Heart proteome of Rbm20-R636Q knock-in mice compared with wild-type mice (rows 1–237 of 475)

Hearts from mice homozygous for the Rbm20-R636Q mutation, a model of dilated cardiomyopathy, were compared with wild-type hearts, and both groups had been injected with PBS. The R636Q variant lies in the RS domain of the splicing regulator RBM20. It blocks the protein's nuclear import, so RBM20 forms cytoplasmic ribonucleoprotein condensates and titin and other targets are mis-spliced.

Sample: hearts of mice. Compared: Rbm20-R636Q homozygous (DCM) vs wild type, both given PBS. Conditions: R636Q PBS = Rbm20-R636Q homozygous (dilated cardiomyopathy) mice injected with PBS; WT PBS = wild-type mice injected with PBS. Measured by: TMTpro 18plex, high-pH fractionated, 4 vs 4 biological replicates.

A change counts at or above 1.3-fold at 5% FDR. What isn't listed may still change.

Of 3636 proteins tested, 233 were higher and 242 lower in “R636Q PBS” than in “WT PBS”.

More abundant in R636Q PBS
* Tnni2 — 6.1×
* Myl1 — 5.3×
* Ankrd1 — 3.7×
* Ahnak2 — 3.6×
* Nppb — 3.1×
* Nrap — 3.1×
* Xirp2 — 3×
* Hspa1b — 2.9×
* Gnao1 — 2.8×
* Selenom — 2.8×
* Comp — 2.7×
* Map1a — 2.6×
* Enah — 2.6×
* Thbs4 — 2.6×
* Myom3 — 2.5×
* Klhl40 — 2.5×
* Rtn4 — 2.5×
* Aldh18a1 — 2.4×
* Trim47 — 2.3×
* Flnc — 2.2×
* Ltbp2 — 2.2×
* Fmod — 2.2×
* Sqstm1 — 2.2×
* Postn — 2.2×
* Arhgap10 — 2.1×
* Col12a1 — 2.1×
* Prps1 — 2.1×
* Xirp1 — 2.1×
* Wwox — 2×
* Fhl1 — 2×
* Mettl26 — 2×
* Tpm2 — 2×
* Myl6b — 1.9×
* Klhl41 — 1.9×
* Aldh1l2 — 1.9×
* Cnpy2 — 1.9×
* Ace — 1.9×
* Trmu — 1.8×
* Synpo2l — 1.8×
* Bgn — 1.8×
* Slmap — 1.8×
* Prpsap1 — 1.8×
* Des — 1.8×
* Pcolce — 1.8×
* Hspb7 — 1.7×
* Pdlim3 — 1.7×
* Chmp1b1 — 1.7×
* Sorbs2 — 1.7×
* Bdh1 — 1.7×
* Dusp28 — 1.7×
* Pgm5 — 1.7×
* Ckap4 — 1.7×
* Col14a1 — 1.7×
* Mxra7 — 1.7×
* Fkbp7 — 1.7×
* Dhrs13 — 1.7×
* Map1lc3a — 1.7×
* Mfge8 — 1.7×
* Erp44 — 1.7×
* E0CYV9 – Uncharacterized protein C4orf54 homolog — 1.7×
* Ehd4 — 1.7×
* Prelp — 1.7×
* P4hb — 1.7×
* Tgm2 — 1.6×
* Dhrs7 — 1.6×
* Calu — 1.6×
* Tsn — 1.6×
* Sgce — 1.6×
* P4ha1 — 1.6×
* Ero1a — 1.6×
* Lum — 1.6×
* Hspb1 — 1.6×
* Epn3 — 1.6×
* Col6a3 — 1.6×
* Dsg2 — 1.6×
* Col6a1 — 1.6×
* Emp2 — 1.6×
* Tgfbi — 1.6×
* Slc3a2 — 1.6×
* Mesd — 1.6×
* F3 — 1.6×
* Lrpap1 — 1.6×
* Krt18 — 1.6×
* Rimoc1 — 1.6×
* Synm — 1.6×
* Wfs1 — 1.6×
* D17h6s53e — 1.6×
* Plscr1 — 1.6×
* Pacsin3 — 1.6×
* Ppfia1 — 1.6×
* Abcc1 — 1.5×
* Ctps1 — 1.5×
* Otulin — 1.5×
* Smpd4 — 1.5×
* Arfgap3 — 1.5×
* Itih5 — 1.5×
* Tnni1 — 1.5×
* Rgs6 — 1.5×
* Slc44a2 — 1.5×
* Rcn1 — 1.5×
* Lars1 — 1.5×
* Fbln2 — 1.5×
* Rdh11 — 1.5×
* Txndc5 — 1.5×
* Prkcd — 1.5×
* Flot1 — 1.5×
* Plpp1 — 1.5×
* Col6a2 — 1.5×
* Use1 — 1.5×
* Ilvbl — 1.5×
* Cyp20a1 — 1.5×
* Ltbp4 — 1.5×
* Sec23b — 1.5×
* Erp29 — 1.5×
* Mboat7 — 1.5×
* Obsl1 — 1.5×
* Iars1 — 1.5×
* Tubb2a — 1.5×

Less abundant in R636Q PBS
* Ogdhl — 4.1×
* Fhl2 — 3.7×
* Bckdhb — 2.9×
* Pm20d1 — 2.6×
* Trim7 — 2.4×
* Scrn3 — 2.1×
* Plin2 — 2.1×
* Ak4 — 2.1×
* Fah — 2.1×
* Ucp3 — 2.1×
* Ddt — 2.1×
* Fbp2 — 2×
* Timm10 — 2×
* Alox5 — 2×
* Slc25a34 — 2×
* Dhdh — 2×
* Ggct — 1.9×
* Bckdha — 1.9×
* Nqo2 — 1.9×
* Cpox — 1.9×
* Hsdl2 — 1.9×
* Ppip5k2 — 1.9×
* Dbt — 1.8×
* Slc25a42 — 1.8×
* Tmod4 — 1.8×
* Cpt2 — 1.8×
* Prodh — 1.8×
* Nampt — 1.8×
* Pxmp2 — 1.8×
* Isoc2a — 1.8×
* Aldh6a1 — 1.8×
* Plin5 — 1.8×
* Coq3 — 1.8×
* Pdpk1 — 1.7×
* Suox — 1.7×
* Fech — 1.7×
* Mtnd5 — 1.7×
* Stom — 1.7×
* Pdk4 — 1.7×
* Mtco1 — 1.7×
* Fam210a — 1.7×
* Coq10a — 1.7×
* Kyat3 — 1.7×
* Trdn — 1.7×
* Abcb7 — 1.7×
* Hk2 — 1.6×
* Mccc2 — 1.6×
* Mccc1 — 1.6×
* Mfn1 — 1.6×
* Pmm2 — 1.6×
* Oxld1 — 1.6×
* Sirt3 — 1.6×
* L2hgdh — 1.6×
* Maob — 1.6×
* Tnfaip8 — 1.6×
* Mpi — 1.6×
* Acad11 — 1.6×
* Dglucy — 1.6×
* Acaa2 — 1.6×
* Selenbp1 — 1.6×
* Prdx6 — 1.6×
* Mtnd4 — 1.6×
* Chchd7 — 1.6×
* Aldh9a1 — 1.6×
* Tmem65 — 1.6×
* Gsto1 — 1.6×
* Coa6 — 1.6×
* Pet100 — 1.6×
* Dmac2l — 1.6×
* Bcat2 — 1.6×
* Hint3 — 1.6×
* Acy3 — 1.6×
* F5 — 1.6×
* Sord — 1.6×
* Kcnj11 — 1.6×
* Cpt1b — 1.5×
* Hook1 — 1.5×
* Ivd — 1.5×
* Slc30a9 — 1.5×
* Plin3 — 1.5×
* Ndufb2 — 1.5×
* Ldhb — 1.5×
* Hadhb — 1.5×
* Ak2 — 1.5×
* Aamdc — 1.5×
* Abcc9 — 1.5×
* Idh1 — 1.5×
* Etfdh — 1.5×
* Ide — 1.5×
* Vwa8 — 1.5×
* Pitpnc1 — 1.5×
* Timm8a1 — 1.5×
* Acy1 — 1.5×
* Cox7b — 1.5×
* Fundc2 — 1.5×
* Abcb10 — 1.5×
* Hacd1 — 1.5×
* Mars2 — 1.5×
* Tha1 — 1.5×
* Rmnd1 — 1.5×
* Slc25a20 — 1.5×
* Gstk1 — 1.5×
* Etfrf1 — 1.5×
* Hadh — 1.5×
* Gls — 1.5×
* Acadvl — 1.5×
* Ryr2 — 1.5×
* Ckm — 1.5×
* Mt-Cyb — 1.5×
* Gys1 — 1.5×
* Serpina3k — 1.5×
* Ndufaf4 — 1.5×
* Fabp3 — 1.5×
* Jph1 — 1.5×
* Pde4dip — 1.5×
* Crat — 1.5×
* Hsd17b10 — 1.5×
* TCAIM — 1.5×
* Serpina1b — 1.5×

Stress and remodelling markers are higher in mutant hearts, among them Nppb, Ankrd1, Xirp1, Xirp2, Nrap, Hspa1b and periostin, along with the fast skeletal isoforms Tnni2 and Myl1. Branched-chain amino acid catabolism enzymes (Bckdha, Bckdhb, Dbt), Ogdhl, Fhl2, Cpt2 and Ucp3 are lower, which is consistent with the metabolic shift seen in failing hearts. The ryanodine receptor Ryr2 is also modestly reduced.